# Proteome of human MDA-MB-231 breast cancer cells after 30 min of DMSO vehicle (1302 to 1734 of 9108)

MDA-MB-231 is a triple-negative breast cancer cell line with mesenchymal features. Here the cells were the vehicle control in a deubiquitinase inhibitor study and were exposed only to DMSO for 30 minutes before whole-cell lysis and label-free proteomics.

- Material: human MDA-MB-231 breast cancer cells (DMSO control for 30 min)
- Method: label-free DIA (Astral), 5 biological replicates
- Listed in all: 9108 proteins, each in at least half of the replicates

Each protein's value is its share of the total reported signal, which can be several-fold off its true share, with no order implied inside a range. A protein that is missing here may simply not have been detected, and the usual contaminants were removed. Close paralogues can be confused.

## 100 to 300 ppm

- ACP1
- ACTL6A
- AKR7A2
- ALDH18A1
- ANLN
- AP3D1
- ARHGEF1
- ATP5MG
- BIN1
- BST2
- CAB39
- CAP2
- CARM1
- CAVIN2
- CERS2
- CHMP5
- CLINT1
- COPS8
- COX5B
- COX6A1
- CYB5R1
- DDX46
- DENR
- DNAJB6
- ECH1
- ECPAS
- EHD4
- EIF3J
- ELOB
- EPHA2
- ETFB
- FAM120A
- GATD3
- GLB1
- GNB1
- HSD17B11
- KHDRBS3
- KPNA3
- KPNA4
- KRI1
- LDLR
- LETM1
- LIN7C
- LYN
- MAP1LC3A
- MAP2K1
- MCM2
- MMP14
- MMS19
- MRPL39
- MYBBP1A
- MYH10
- MYO6
- NDUFS3
- NSDHL
- NUP133
- OGDH
- PAIP1
- PALM2AKAP2
- PDHA1
- PDLIM4
- PEAK1
- PLOD1
- POGLUT3
- PPIF
- PPL
- PPP6R3
- PSMD10
- PSPH
- PTPN11
- RAB25
- RAB8A
- RAE1
- RCN2
- RGS10
- RHOB
- RSU1
- SH3GL1
- SMAP
- SPCS1
- SPCS3
- SRRM1
- STT3B
- SUCLG1
- TAX1BP3
- TIPRL
- TMEM33
- TPD52
- TUBG1
- UNC13D
- VASP
- VPS4B
- ZPR1

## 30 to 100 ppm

- AAMDC
- ABCD3
- ABCF2
- ABR
- ACACA
- ACAD9
- ACIN1
- ACSL3
- ACSL5
- ACTR1B
- ACY1
- ADAR
- ADPRS
- ADSL
- AHCYL1
- AIMP2
- AK3
- ALDH2
- AP2S1
- AP3S1
- APEH
- ARFGAP1
- ARFIP1
- ATP5IF1
- ATP5MJ
- ATP5MK
- ATP6V1G1
- ATP6V1H
- AXL
- BAG6
- BCAS2
- BCAT1
- BCAT2
- BLMH
- BRK1
- CAMK2D
- CASP3
- CCAR2
- CCDC47
- CCN1
- CDC5L
- CDK2
- CEP250
- CHD4
- CHMP3
- CHP1
- CIAO2B
- CISD1
- CLIC6
- CLPTM1L
- CMBL
- COG2
- COLGALT1
- COMMD9
- COPG2
- COPS2
- COPS4
- COX17
- CPD
- CPSF7
- CREG1
- CRK
- CRKL
- CRYZ
- CTBP1
- CTBP2
- CTSA
- CYB5A
- CYFIP1
- CYP51A1
- DDAH2
- DDX18
- DDX42
- DFFA
- DHRS7
- DHX8
- DIABLO
- DLG1
- DNAJC5
- DNM1L
- DSP
- DYNLL2
- DYNLT1
- DYNLT3
- EBNA1BP2
- EDIL3
- EGFR
- EIF1AD
- EIF2A
- EIF4B
- ENPP1
- ENY2
- EPS8L2
- ERLIN1
- ERLIN2
- ETFA
- FADD
- FARSA
- FKBP9
- FMNL1
- FNBP1L
- FSCN1
- GALNT2
- GAMT
- GMPPB
- GNA11
- GNPDA1
- GNS
- GON7
- GRWD1
- GSR
- GSTT2/GSTT2B
- GTF2I
- HCFC1
- HDAC2
- HDHD5
- HEBP2
- HEXB
- HEXIM1
- HMOX2
- HNRNPLL
- HSCB
- HSD17B4
- HSPA4L
- IAH1
- IFI16
- IFIT5
- IFT25
- IGBP1
- ILK
- IPO4
- ITCH
- ITGA2
- ITGA5
- ITGA6
- KIF11
- KIFBP
- KLC2
- L1CAM
- LAMP2
- LARP1
- LIMA1
- LRRC47
- LRRFIP1
- LSM1
- LSS
- LUC7L
- LYAR
- MAN2A1
- MAPK14
- MAPKAPK3
- MAT2B
- MBNL1
- MCM5
- MCM6
- MCRIP1
- MEA1
- METAP1
- MIX23
- MKI67
- MLEC
- MRE11
- MRPS18A
- MRPS7
- MRTO4
- MSH6
- NAA50
- NAT10
- NCAPD2
- NCLN
- NCSTN
- NDC80
- NDUFAF4
- NDUFB11
- NDUFS1
- NDUFS6
- NDUFV1
- NENF
- NHERF2
- NIBAN1
- NPLOC4
- NQO2
- NRDC
- NRP1
- NSF
- NUCKS1
- NUDCD1
- NUDT21
- NUP155
- NUP93
- NUP98
- OCIAD1
- OGFR
- OPTN
- OSBP
- OSTF1
- OXSR1
- PABPN1
- PBXIP1
- PCNP
- PDE12
- PDS5A
- PDXK
- PEF1
- PEX14
- PICALM
- PITRM1
- PLOD3
- PML
- PNN
- POLR2I
- POR
- PPID
- PPIE
- PPM1F
- PPP1R12A
- PPP1R18
- PPP2R2A
- PPP4C
- PPP5C
- PPT1
- PRAF2
- PRKAR2A
- PRKCA
- PRMT5
- PRPF31
- PSIP1
- PSMB9
- PTPA
- RAB18
- RAB2B
- RAB5A
- RAB6A
- RABIF
- RAD50
- RANBP2
- RASA1
- RBM14
- RBMS3
- RCC1
- RDH11
- RELA
- RHEB
- RING1
- RO60
- RPL22L1
- RPL36AL
- RPS6KA1
- RRM1
- RSL1D1
- RUFY1
- S100A3
- SAFB
- SAMM50
- SAR1B
- SCAMP1
- SDCBP
- SEC24B
- SEPHS1
- SERPINE1
- SF3B5
- SH3GLB2
- SH3KBP1
- SLC38A2
- SLC39A7
- SLC7A1
- SMARCC1
- SMC2
- SMC3
- SMG8
- SNRNP40
- SNRPA
- SNRPD1
- SNX2
- SORD
- SPATS2L
- SPR
- SQOR
- SRP68
- SRSF11
- STAM
- STAM2
- STIM1
- STK38
- STT3A
- STX12
- STX5
- SUN1
- SUN2
- SYNGR2
- TACSTD2
- TAOK1
- TBCD
- TBCE
- TBRG4
- TCOF1
- TGFB1I1
- THOC3
- THOP1
- TIMM13
- TIMM50
- TK1
- TM9SF4
- TMED4
- TMED5
- TMEM205
- TMEM256
- TMEM41B
- TNKS1BP1
- TOMM20
- TOR1AIP1
- TOR1AIP2
- TPP1
- TRA2A
- TRMT10C
- TSR2
- TSSC4
- TXN2
- TXNDC9
- UAP1
- UBA3
- UBE2E2
- UBE2H
- UBE2V2
- UBE2Z
- UBL5
- UBLCP1
- UBTF
- UCHL5
- UFD1
- UGGT1
- UMPS
- UPF1
- UQCRQ
- USP9X
- WASF2
- YAP1
- YTHDF3
- ZNF185
- ZNF207